BT_1763, SusC homolog in Bacteroides thetaiotaomicron

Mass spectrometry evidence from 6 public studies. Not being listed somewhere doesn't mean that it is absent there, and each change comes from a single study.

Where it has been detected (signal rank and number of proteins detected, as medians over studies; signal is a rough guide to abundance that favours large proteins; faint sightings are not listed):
cultured cells	#460 of 1900 (4 studies, 43 to 1200)
cultured cells (Bacteroides thetaiotaomicron with Agathobacter rectalis)	#1200 of 2000 (1 study)

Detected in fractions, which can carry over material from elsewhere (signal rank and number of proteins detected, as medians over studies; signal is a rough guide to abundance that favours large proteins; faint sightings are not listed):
cultured cells, outer membrane vesicles	#9 of 760 (1 study)
cultured cells, membranes	#31 of 3200 (1 study)

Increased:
Bacteroides thetaiotaomicron VPI-5482 cultures in minimal medium; soy protein vs glucose as sole carbon source: 2.2x (n=3)
outer membrane vesicles from cultures of Bacteroides thetaiotaomicron VPI-5482; glucose-6-phosphate dehydrogenase (BT1221) deletion vs wild type: 1.8x (n=5)
whole cells of Bacteroides thetaiotaomicron VPI-5482; ppGpp0 in rokA deletion vs rokA deletion alone: 1.7x (n=5)
whole cells of Bacteroides thetaiotaomicron VPI-5482; rokA deletion in ppGpp0 background vs ppGpp0 alone: 3.3x (n=6)

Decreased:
Bacteroides thetaiotaomicron VPI-5482 cultures in minimal medium; egg-white protein vs glucose as sole carbon source: 2.1x (n=3)
Bacteroides thetaiotaomicron VPI-5482 cultures in minimal medium; mucin vs glucose as sole carbon source: 3.5x (n=3)
Bacteroides thetaiotaomicron grown anaerobically in mGAM medium; co-culture with Agathobacter rectalis vs mono-culture: 3.2x (n=4)
whole cells of Bacteroides thetaiotaomicron VPI-5482; BT1221 (G6PDH) deletion vs wild type: 3.5x (n=6)
whole cells of Bacteroides thetaiotaomicron VPI-5482; rokA (glucokinase) deletion vs wild type: 4x (n=5)